## LONP2 – Lon protease homolog 2, peroxisomal in Bos taurus

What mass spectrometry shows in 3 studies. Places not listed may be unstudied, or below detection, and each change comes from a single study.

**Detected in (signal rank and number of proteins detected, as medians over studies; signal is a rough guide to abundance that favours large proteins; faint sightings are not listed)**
  kidney  no. 2000 of 5200 (1 study)
  blastocyst  no. 1200 of 2000 (1 study)
  myoblasts  no. 1900 of 4800 (1 study)